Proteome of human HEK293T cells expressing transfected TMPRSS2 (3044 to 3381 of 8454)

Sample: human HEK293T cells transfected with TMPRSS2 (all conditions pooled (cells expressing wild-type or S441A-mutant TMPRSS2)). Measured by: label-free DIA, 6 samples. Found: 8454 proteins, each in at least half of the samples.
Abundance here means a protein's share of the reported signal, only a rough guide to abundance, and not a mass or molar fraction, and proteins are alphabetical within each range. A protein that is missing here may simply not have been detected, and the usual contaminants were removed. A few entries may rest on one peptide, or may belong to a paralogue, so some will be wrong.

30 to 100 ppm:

* ABI2
* ACSL4
* ADISSP
* ADO
* AGO1
* AGPAT3
* ARFGEF2
* ARID2
* ARK2N
* ARL13B
* ARMC8
* ARPC3
* ASCC2
* ASPSCR1
* ATE1
* ATF7IP
* ATG9A
* ATP11C
* ATP2B1
* ATP6AP2
* ATXN7L3B
* AUP1
* BAG5
* BICD2
* BRD1
* C8orf33
* CC2D1A
* CCDC85C
* CCS
* CCZ1B/CCZ1
* CDC45
* CDKAL1
* CDKN2A
* CDKN2AIP
* CENPU
* CEP41
* CEP44
* CHAF1A
* CHCHD10
* CHID1
* CISD1
* CLINT1
* CLPTM1L
* CMAS
* CMC2
* CNPY2
* COA1
* COG7
* COMMD4
* COPS6
* CTSA
* CTSB
* CWC27
* DAD1
* DAGLB
* DAXX
* DCAF16
* DCUN1D1
* DDX49
* DERL1
* DHPS
* DHRS7B
* DHX35
* DICER1
* DIS3L2
* DLGAP5
* DNM1
* DOCK1
* DOCK4
* DPCD
* DPP9
* DPY19L1
* DTNBP1
* DVL2
* EIF2B2
* ENO2
* EPHA2
* ERAL1
* ERLIN1
* EXOC3
* FAM83D
* FBRS
* FBXL8
* FDXR
* FITM2
* FKBP15
* FKBP9
* FKBPL
* FNTB
* GCC2
* GDE1
* GGA1
* GINS3
* GINS4
* GMDS
* GOLGA2
* GOLGA7
* GTF2H2C
* GTF3C5
* HAUS6
* HERC4
* HIKESHI
* HMMR
* HOOK1
* HRAS
* HSD17B8
* HSDL1
* HSPA12A
* IFI35
* IFIT5
* INA
* INTS1
* INTS10
* INTS13
* INTS8
* IPO8
* IQGAP2
* IRAK1
* ISOC2
* JAGN1
* KCT2
* KDM5A
* KIDINS220
* KIF14
* KIF18B
* KLHL9
* LAMP2
* LEMD2
* LLGL1
* LPGAT1
* LRRC8A
* LSS
* LTV1
* LUZP1
* LYPLA2
* MAP3K4
* MAPK8
* MAPK9
* MBD3
* MBNL1
* MBOAT7
* ME1
* MEAK7
* MED11
* MED15
* MED16
* MED20
* MED4
* MGST1
* MID1
* MORC2
* MRPL10
* MRPL18
* MRPL35
* MRTO4
* MTFR1L
* MTMR6
* MTMR8
* MYCBP2
* MYO18A
* MYO1E
* MZT2B
* NCK1
* NDUFA10
* NDUFAF5
* NDUFS8
* NF2
* NFKB1
* NMD3
* NOC4L
* NOL6
* NOVA2
* NRDE2
* NSMCE1
* NSMCE3
* NUBPL
* NUDT1
* NUP43
* OPA1
* ORC4
* OSGEPL1
* P3H1
* PALLD
* PALS1
* PCYOX1L
* PDCL
* PDK1
* PDXDC1
* PDZD8
* PELO
* PHKG2
* PHPT1
* PIGBOS1
* PLCG2
* PLK1
* PLOD1
* PMF1
* POGLUT3
* POLG
* POLG2
* POP4
* PPP6R1
* PRAMEF22/PRAMEF19/PRAMEF18
* PRKD2
* PSMB4
* PSMD8
* PSMG2
* PTRH1
* PUM2
* PUS7L
* QTRT1
* RAB11FIP1
* RAB13
* RAB22A
* RABEPK
* RABGGTB
* RAD18
* RAD9A
* RAI14
* RAP1B
* RARS2
* RBM27
* RBM6
* RBSN
* RDH13
* RELCH
* RER1
* RFLNB
* RINT1
* RMI2
* RMND5A
* RPS5
* RSF1
* RWDD1
* SAMD4B
* SAP30
* SARS2
* SBF1
* SBNO1
* SCAMP1
* SCAMP3
* SF3A2
* SFSWAP
* SGF29
* SGO1
* SIRT2
* SLC26A2
* SLC27A2
* SLC30A1
* SLC4A7
* SLMAP
* SMG8
* SMTN
* SNIP1
* SNRNP27
* SNX12
* SNX8
* SNX9
* SPAG7
* SPAST
* SPECC1
* SPTLC1
* SPTLC2
* SREBF2
* SREK1
* STX4
* SUGCT
* SUGP1
* SULT1A1/SULT1A2
* SUZ12
* SYAP1
* SYF2
* TAF4
* TAF5L
* TFCP2
* THAP12
* THTPA
* THUMPD3
* THYN1
* TIA1
* TIMM10
* TIMM21
* TMED2
* TMEM11
* TMEM126A
* TMEM209
* TMEM214
* TMOD3
* TMX2
* TOE1
* TOM1
* TOM1L2
* TOR1AIP2
* TOR1B
* TPD52L1
* TRAPPC2L
* TRAPPC6B
* TRAPPC8
* TRIM33
* TRIP6
* TRMT11
* TRMT5
* TRMT6
* TSEN54
* TTC33
* TUBB6
* TUBGCP4
* UBE2G1
* UBE2T
* UBE3A
* UBL4A
* UBP1
* UFM1
* ULBP2
* USP4
* UTP23
* VARS2
* VPS11
* VPS13C
* WASHC2C
* WASHC5
* WDHD1
* WDR41
* WDR70
* WDR74
* WIPF1
* WRAP53
* XRN1
* XXYLT1
* YBEY
* YY1
* ZC3H15
* ZFP91
* ZFYVE1
* ZMYM4
* ZMYND8
* ZNF148
* ZNF280C